# mdh-1 Malate dehydrogenase, cytoplasmic, Caenorhabditis elegans

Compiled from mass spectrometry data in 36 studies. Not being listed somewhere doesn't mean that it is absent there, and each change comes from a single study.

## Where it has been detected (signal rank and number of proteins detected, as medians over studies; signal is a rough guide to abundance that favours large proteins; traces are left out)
dauer larva — rank 29 of 3100 (1 study)
larva — rank 56 of 3300 (1 study)
whole body (Caenorhabditis elegans with Salmonella enterica) — rank 24 of 320 (1 study)
whole organism — rank 88 of 4100 (6 studies, 58 to 160)
whole worm — rank 62 of 1400 (1 study)
whole body — rank 120 of 4700 (11 studies, middle half 53 to 150)
embryo — rank 91 of 1900 (1 study)
whole animal — rank 150 of 4300 (5 studies, 95 to 310)
L4 larva — rank 160 of 3800 (2 studies, 130 to 190)
young adult — rank 160 of 3000 (4 studies, 120 to 180)
gonad — rank 160 of 2500 (1 study)
adult worm — rank 180 of 2100 (1 study)
germline — rank 120 of 720 (1 study)
intestine — rank 250 of 2100 (1 study)

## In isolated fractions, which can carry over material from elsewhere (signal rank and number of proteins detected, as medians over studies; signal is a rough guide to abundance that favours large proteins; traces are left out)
whole-animal lysate, soluble fraction — rank 35 of 4000 (1 study)
whole animal, insoluble fraction — rank 70 of 3900 (1 study)
whole-animal lysate, insoluble fraction — rank 77 of 2700 (1 study)
larva, soluble fraction — rank 99 of 790 (1 study)
whole animal, polysomes — rank 210 of 2900 (1 study)
L4 larva, mitochondria — rank 550 of 5900 (1 study)

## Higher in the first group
adult day 5 vs adult day 1 [single whole adult Caenorhabditis elegans worms]: 1.8× (n=11)

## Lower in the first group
day 6 vs day 0, wild type [insoluble protein aggregates from Caenorhabditis elegans]: 1.5× (n=3)
added Sip1 vs no added chaperone [insoluble fraction of lysate from non-synchronized hsp-17 deletion Caenorhabditis elegans heated at 37 °C]: 2.1× (n=4)
day 15 vs day 1 of adulthood, wild type [whole adult C. elegans worms]: 2× (n=4)
200 µg/mL silica nanoparticles vs water mock control [whole 4-day-old adult Caenorhabditis elegans EG1285 unc-47p::GFP GABAergic reporter worms]: 1.5× (n=6)